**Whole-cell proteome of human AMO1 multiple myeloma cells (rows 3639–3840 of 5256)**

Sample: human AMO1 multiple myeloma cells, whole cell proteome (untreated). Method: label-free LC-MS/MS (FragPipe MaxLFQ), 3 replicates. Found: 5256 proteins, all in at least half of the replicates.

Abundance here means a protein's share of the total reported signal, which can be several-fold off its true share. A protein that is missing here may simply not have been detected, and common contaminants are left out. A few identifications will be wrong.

rank	gene	accession	name	abundance (ppm)	detected_in
3639	BCAT1	P54687	Branched-chain-amino-acid aminotransferase, cytosolic	34	3/3
3640	PTGR3	Q8N4Q0	Prostaglandin reductase 3	34	3/3
3641	GINS2	Q9Y248	DNA replication complex GINS protein PSF2	34	3/3
3642	PUM1	Q14671	Pumilio homolog 1	34	3/3
3643	EML2	O95834	Echinoderm microtubule-associated protein-like 2	34	3/3
3644	BLOC1S3	Q6QNY0	Biogenesis of lysosome-related organelles complex 1 subunit 3	34	3/3
3645	PEG10	Q86TG7	Retrotransposon-derived protein PEG10	34	3/3
3646	TSG101	Q99816	Tumor susceptibility gene 101 protein	34	3/3
3647	TXNDC15	Q96J42	Thioredoxin domain-containing protein 15	34	3/3
3648	DNTTIP1	Q9H147	Deoxynucleotidyltransferase terminal-interacting protein 1	34	3/3
3649	BUD23	O43709	18S rRNA (guanine-N(7))-methyltransferase	34	3/3
3650	PDF	Q9HBH1	Peptide deformylase, mitochondrial	34	3/3
3651	FN3KRP	Q9HA64	Ketosamine-3-kinase	34	3/3
3652	GPC6	Q9Y625	Glypican-6	34	3/3
3653	WDR48	Q8TAF3	WD repeat-containing protein 48	33	3/3
3654	PREPL	Q4J6C6	Prolyl endopeptidase-like	33	3/3
3655	TMEM11	P17152	Transmembrane protein 11, mitochondrial	33	3/3
3656	TM7SF3	Q9NS93	Transmembrane 7 superfamily member 3	33	3/3
3657	DDX51	Q8N8A6	ATP-dependent RNA helicase DDX51	33	3/3
3658	CD4	P01730	T-cell surface glycoprotein CD4	33	3/3
3659	MTM1	Q13496	Myotubularin	33	3/3
3660	MRPS21	P82921	Small ribosomal subunit protein bS21m	33	3/3
3661	PIGT	Q969N2	GPI-anchor transamidase component PIGT	33	3/3
3662	WDR44	Q5JSH3	WD repeat-containing protein 44	33	3/3
3663	SCFD2	Q8WU76	Sec1 family domain-containing protein 2	33	3/3
3664	MSH3	P20585	DNA mismatch repair protein Msh3	33	3/3
3665	DDX54	Q8TDD1	ATP-dependent RNA helicase DDX54	33	3/3
3666	FASTKD1	Q53R41	FAST kinase domain-containing protein 1, mitochondrial	33	3/3
3667	TOE1	Q96GM8	Target of EGR1 protein 1	33	3/3
3668	MED9	Q9NWA0	Mediator of RNA polymerase II transcription subunit 9	33	3/3
3669	ANKRD54	Q6NXT1	Ankyrin repeat domain-containing protein 54	33	3/3
3670	STAT3	P40763	Signal transducer and activator of transcription 3	33	3/3
3671	PPHLN1	Q8NEY8	Periphilin-1	33	3/3
3672	NOB1	Q9ULX3	RNA-binding protein NOB1	33	3/3
3673	STX16	O14662	Syntaxin-16	33	3/3
3674	TBK1	Q9UHD2	Serine/threonine-protein kinase TBK1	33	3/3
3675	WDR89	Q96FK6	WD repeat-containing protein 89	33	3/3
3676	ATF7	P17544	Cyclic AMP-dependent transcription factor ATF-7	33	3/3
3677	ERICH1	Q86X53	Glutamate-rich protein 1	33	3/3
3678	SMPDL3B	Q92485	Acid sphingomyelinase-like phosphodiesterase 3b	33	3/3
3679	MCMBP	Q9BTE3	Mini-chromosome maintenance complex-binding protein	33	3/3
3680	TOM1L2	Q6ZVM7	TOM1-like protein 2	33	3/3
3681	NUDCD3	Q8IVD9	NudC domain-containing protein 3	33	3/3
3682	IPO11	Q9UI26	Importin-11	33	3/3
3683	ACAP2	Q15057	Arf-GAP with coiled-coil, ANK repeat and PH domain-containing protein 2	33	3/3
3684	EIF2D	P41214	Eukaryotic translation initiation factor 2D	33	3/3
3685	OXNAD1	Q96HP4	Oxidoreductase NAD-binding domain-containing protein 1	33	3/3
3686	DEPTOR	Q8TB45	DEP domain-containing mTOR-interacting protein	33	3/3
3687	LILRB1	Q8NHL6	Leukocyte immunoglobulin-like receptor subfamily B member 1	33	3/3
3688	STAU1	O95793	Double-stranded RNA-binding protein Staufen homolog 1	33	3/3
3689	AKAP17A	Q02040	A-kinase anchor protein 17A	33	3/3
3690	KTI12	Q96EK9	Protein KTI12 homolog	33	3/3
3691	EZH2	Q15910	Histone-lysine N-methyltransferase EZH2	33	3/3
3692	TRAPPC12	Q8WVT3	Trafficking protein particle complex subunit 12	33	3/3
3693	MEN1	O00255	Menin	33	3/3
3694	MPG	P29372	DNA-3-methyladenine glycosylase	33	3/3
3695	SMG9	Q9H0W8	Nonsense-mediated mRNA decay factor SMG9	33	3/3
3696	CBX8	Q9HC52	Chromobox protein homolog 8	33	3/3
3697	ZBTB7A	O95365	Zinc finger and BTB domain-containing protein 7A	33	3/3
3698	MEAF6	Q9HAF1	Chromatin modification-related protein MEAF6	33	3/3
3699	COLGALT1	Q8NBJ5	Procollagen galactosyltransferase 1	33	3/3
3700	CXorf38	Q8TB03	Uncharacterized protein CXorf38	33	3/3
3701	ZFAND1	Q8TCF1	AN1-type zinc finger protein 1	33	3/3
3702	TBC1D23	Q9NUY8	TBC1 domain family member 23	33	3/3
3703	DOCK7	Q96N67	Dedicator of cytokinesis protein 7	33	3/3
3704	PANK4	Q9NVE7	4'-phosphopantetheine phosphatase	33	3/3
3705	ZNF131	P52739	Zinc finger protein 131	33	3/3
3706	KLC4	Q9NSK0	Kinesin light chain 4	33	3/3
3707	RNF214	Q8ND24	RING finger protein 214	33	3/3
3708	WASHC2C	Q9Y4E1	WASH complex subunit 2C	33	3/3
3709	DNAJC5	Q9H3Z4	DnaJ homolog subfamily C member 5	33	3/3
3710	SLC29A1	Q99808	Equilibrative nucleoside transporter 1	32	3/3
3711	MBLAC2	Q68D91	Acyl-coenzyme A thioesterase MBLAC2	32	3/3
3712	KDM3A	Q9Y4C1	Lysine-specific demethylase 3A	32	3/3
3713	MDN1	Q9NU22	Midasin	32	3/3
3714	RABEP2	Q9H5N1	Rab GTPase-binding effector protein 2	32	3/3
3715	DST	Q03001	Dystonin	32	3/3
3716	ACOT8	O14734	Acyl-coenzyme A thioesterase 8	32	3/3
3717	DGKA	P23743	Diacylglycerol kinase alpha	32	2/3
3718	TJAP1	Q5JTD0	Tight junction-associated protein 1	32	3/3
3719	PIAS1	O75925	E3 SUMO-protein ligase PIAS1	32	3/3
3720	PNISR	Q8TF01	Arginine/serine-rich protein PNISR	32	3/3
3721	RP9	Q8TA86	Retinitis pigmentosa 9 protein	32	3/3
3722	KIN	O60870	DNA/RNA-binding protein KIN17	32	3/3
3723	APOBEC3B	Q9UH17	DNA dC->dU-editing enzyme APOBEC-3B	32	3/3
3724	MGAT1	P26572	Alpha-1,3-mannosyl-glycoprotein 2-beta-N-acetylglucosaminyltransferase	32	3/3
3725	MOB3A	Q96BX8	MOB kinase activator 3A	32	3/3
3726	CTPS2	Q9NRF8	CTP synthase 2	32	3/3
3727	MED25	Q71SY5	Mediator of RNA polymerase II transcription subunit 25	32	3/3
3728	SMPD4	Q9NXE4	Sphingomyelin phosphodiesterase 4	32	3/3
3729	COG4	Q9H9E3	Conserved oligomeric Golgi complex subunit 4	32	3/3
3730	MFN2	O95140	Mitofusin-2	32	3/3
3731	LSR	Q86X29	Lipolysis-stimulated lipoprotein receptor	32	3/3
3732	NSA2	O95478	Ribosome biogenesis protein NSA2 homolog	32	3/3
3733	DOLPP1	Q86YN1	Dolichyldiphosphatase 1	32	3/3
3734	CARMIL1	Q5VZK9	F-actin-uncapping protein LRRC16A	32	3/3
3735	SDE2	Q6IQ49	Splicing regulator SDE2	32	3/3
3736	VPS41	P49754	Vacuolar protein sorting-associated protein 41 homolog	32	3/3
3737	FRMD6	Q96NE9	FERM domain-containing protein 6	32	3/3
3738	MED19	A0JLT2	Mediator of RNA polymerase II transcription subunit 19	32	3/3
3739	CAPN7	Q9Y6W3	Calpain-7	32	3/3
3740	LDB1	Q86U70	LIM domain-binding protein 1	32	3/3
3741	ARHGAP15	Q53QZ3	Rho GTPase-activating protein 15	32	3/3
3742	ATXN3	P54252	Ataxin-3	32	3/3
3743	PPP1R13L	Q8WUF5	RelA-associated inhibitor	32	3/3
3744	APOL3	O95236	Apolipoprotein L3	32	3/3
3745	PSD4	Q8NDX1	PH and SEC7 domain-containing protein 4	32	3/3
3746	ABRAXAS1	Q6UWZ7	BRCA1-A complex subunit Abraxas 1	32	3/3
3747	NCAPH	Q15003	Condensin complex subunit 2	32	3/3
3748	TMEM165	Q9HC07	Putative divalent cation/proton antiporter TMEM165	32	3/3
3749	CNOT6L	Q96LI5	CCR4-NOT transcription complex subunit 6-like	32	3/3
3750	ZBP1	Q9H171	Z-DNA-binding protein 1	32	3/3
3751	RBBP9	O75884	Serine hydrolase RBBP9	32	3/3
3752	GOLGA4	Q13439	Golgin subfamily A member 4	32	3/3
3753	MRPL55	Q7Z7F7	Large ribosomal subunit protein mL55	32	3/3
3754	ING5	Q8WYH8	Inhibitor of growth protein 5	32	3/3
3755	SYNJ2BP	P57105	Synaptojanin-2-binding protein	32	3/3
3756	ZMYM2	Q9UBW7	Zinc finger MYM-type protein 2	32	3/3
3757	NFKB2	Q00653	Nuclear factor NF-kappa-B p100 subunit	32	3/3
3758	RPS6KA1	Q15418	Ribosomal protein S6 kinase alpha-1	32	3/3
3759	SIGMAR1	Q99720	Sigma non-opioid intracellular receptor 1	32	3/3
3760	PPFIA1	Q13136	Liprin-alpha-1	32	3/3
3761	NEU1	Q99519	Sialidase-1	32	3/3
3762	PDE6D	O43924	Retinal rod rhodopsin-sensitive cGMP 3',5'-cyclic phosphodiesterase subunit delta	31	3/3
3763	SLC30A1	Q9Y6M5	Proton-coupled zinc antiporter SLC30A1	31	3/3
3764	SFSWAP	Q12872	Splicing factor, suppressor of white-apricot homolog	31	3/3
3765	CHMP7	Q8WUX9	Charged multivesicular body protein 7	31	3/3
3766	SS18	Q15532	Protein SSXT	31	3/3
3767	LARP4	Q71RC2	La-related protein 4	31	3/3
3768	RARS2	Q5T160	Probable arginine--tRNA ligase, mitochondrial	31	3/3
3769	BRD2	P25440	Bromodomain-containing protein 2	31	3/3
3770	MORF4L2	Q15014	Mortality factor 4-like protein 2	31	3/3
3771	INTS2	Q9H0H0	Integrator complex subunit 2	31	3/3
3772	CBX4	O00257	E3 SUMO-protein ligase CBX4	31	3/3
3773	BICD2	Q8TD16	Protein bicaudal D homolog 2	31	3/3
3774	TECPR1	Q7Z6L1	Tectonin beta-propeller repeat-containing protein 1	31	3/3
3775	RB1	P06400	Retinoblastoma-associated protein	31	3/3
3776	CRELD1	Q96HD1	Protein disulfide isomerase CRELD1	31	3/3
3777	ATP7A	Q04656	Copper-transporting ATPase 1	31	3/3
3778	KDSR	Q06136	3-ketodihydrosphingosine reductase	31	3/3
3779	MAPRE2	Q15555	Microtubule-associated protein RP/EB family member 2	31	3/3
3780	HMGXB4	Q9UGU5	HMG domain-containing protein 4	31	3/3
3781	VARS2	Q5ST30	Valine--tRNA ligase, mitochondrial	31	3/3
3782	JUNB	P17275	Transcription factor JunB	31	3/3
3783	UBE2G2	P60604	Ubiquitin-conjugating enzyme E2 G2	31	3/3
3784	MICAL1	Q8TDZ2	[F-actin]-monooxygenase MICAL1	31	3/3
3785	ZBTB21	Q9ULJ3	Zinc finger and BTB domain-containing protein 21	31	3/3
3786	CDC26	Q8NHZ8	Anaphase-promoting complex subunit CDC26	31	3/3
3787	TRMT10A	Q8TBZ6	tRNA methyltransferase 10 homolog A	31	3/3
3788	GIT2	Q14161	ARF GTPase-activating protein GIT2	31	3/3
3789	BMI1	P35226	Polycomb complex protein BMI-1	31	3/3
3790	NARS2	Q96I59	Asparaginyl-tRNA synthetase	31	3/3
3791	SESN1	Q9Y6P5	Sestrin-1	31	3/3
3792	INTS7	Q9NVH2	Integrator complex subunit 7	31	3/3
3793	HELZ	P42694	Probable helicase with zinc finger domain	31	3/3
3794	ARAF	P10398	Serine/threonine-protein kinase A-Raf	31	3/3
3795	POLR3C	Q9BUI4	DNA-directed RNA polymerase III subunit RPC3	31	3/3
3796	TAF7	Q15545	Transcription initiation factor TFIID subunit 7	31	3/3
3797	MTHFS	P49914	5-formyltetrahydrofolate cyclo-ligase	31	3/3
3798	EPHX1	P07099	Epoxide hydrolase 1	31	3/3
3799	DOCK8	Q8NF50	Dedicator of cytokinesis protein 8	31	3/3
3800	ZFP91	Q96JP5	E3 ubiquitin-protein ligase ZFP91	31	3/3
3801	TRMT11	Q7Z4G4	tRNA (guanine(10)-N(2))-methyltransferase TRMT11	31	3/3
3802	GSN	P06396	Gelsolin	31	3/3
3803	LMBRD1	Q9NUN5	Lysosomal cobalamin transport escort protein LMBD1	31	3/3
3804	FUNDC2	Q9BWH2	FUN14 domain-containing protein 2	31	2/3
3805	RASA1	P20936	Ras GTPase-activating protein 1	31	3/3
3806	SMC6	Q96SB8	Structural maintenance of chromosomes protein 6	31	3/3
3807	ORC3	Q9UBD5	Origin recognition complex subunit 3	31	3/3
3808	TDP2	O95551	Tyrosyl-DNA phosphodiesterase 2	31	3/3
3809	MTMR12	Q9C0I1	Myotubularin-related protein 12	31	3/3
3810	C2CD5	Q86YS7	C2 domain-containing protein 5	31	3/3
3811	PDLIM5	Q96HC4	PDZ and LIM domain protein 5	31	3/3
3812	LIAS	O43766	Lipoyl synthase, mitochondrial	31	3/3
3813	CYP51A1	Q16850	Lanosterol 14-alpha demethylase	31	3/3
3814	KAT7	O95251	Histone acetyltransferase KAT7	31	3/3
3815	IRAK1	P51617	Interleukin-1 receptor-associated kinase 1	31	3/3
3816	VPS51	Q9UID3	Vacuolar protein sorting-associated protein 51 homolog	31	3/3
3817	CCDC69	A6NI79	Coiled-coil domain-containing protein 69	31	3/3
3818	SPG7	Q9UQ90	Mitochondrial inner membrane m-AAA protease component paraplegin	31	3/3
3819	SSBP2	P81877	Single-stranded DNA-binding protein 2	31	3/3
3820	VPS45	Q9NRW7	Vacuolar protein sorting-associated protein 45	31	3/3
3821	ARHGEF6	Q15052	Rho guanine nucleotide exchange factor 6	31	3/3
3822	PACS1	Q6VY07	Phosphofurin acidic cluster sorting protein 1	31	3/3
3823	RPF1	Q9H9Y2	Ribosome production factor 1	31	3/3
3824	PRKRIP1	Q9H875	PRKR-interacting protein 1	31	3/3
3825	AFDN	P55196	Afadin	31	3/3
3826	INTS4	Q96HW7	Integrator complex subunit 4	31	3/3
3827	GK	P32189	Glycerol kinase	31	3/3
3828	GLMP	Q8WWB7	Glycosylated lysosomal membrane protein	30	3/3
3829	STAG1	Q8WVM7	Cohesin subunit SA-1	30	3/3
3830	DSN1	Q9H410	Kinetochore-associated protein DSN1 homolog	30	3/3
3831	CIB1	Q99828	Calcium and integrin-binding protein 1	30	3/3
3832	PARS2	Q7L3T8	Probable proline--tRNA ligase, mitochondrial	30	3/3
3833	RRAGD	Q9NQL2	Ras-related GTP-binding protein D	30	3/3
3834	PI4KA	P42356	Phosphatidylinositol 4-kinase alpha	30	3/3
3835	RAF1	P04049	RAF proto-oncogene serine/threonine-protein kinase	30	3/3
3836	UTP11	Q9Y3A2	Probable U3 small nucleolar RNA-associated protein 11	30	3/3
3837	LSM14B	Q9BX40	Protein LSM14 homolog B	30	3/3
3838	NEK7	Q8TDX7	Serine/threonine-protein kinase Nek7	30	3/3
3839	FIBP	O43427	Acidic fibroblast growth factor intracellular-binding protein	30	3/3
3840	NEMF	O60524	Ribosome quality control complex subunit NEMF	30	3/3